CHLRE_09g409200v5 Uncharacterized protein, Chlamydomonas reinhardtii

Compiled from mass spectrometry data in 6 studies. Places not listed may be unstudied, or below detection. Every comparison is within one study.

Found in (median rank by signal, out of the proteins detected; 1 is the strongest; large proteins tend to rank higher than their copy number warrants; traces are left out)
• cultured cells — no. 2700 of 6200 (4 studies, 970 to 4600)

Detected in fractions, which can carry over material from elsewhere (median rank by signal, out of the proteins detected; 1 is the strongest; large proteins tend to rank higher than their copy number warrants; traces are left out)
• cultured cells, nucleus — no. 130 of 460 (1 study)

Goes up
• high light for 24 h vs normal light, in Chlamydomonas reinhardtii cells grown photoautotrophically in TP medium (strains CC-124, CC-125 and CC-4375 IFT46::YFP): 1.8-fold (n=12)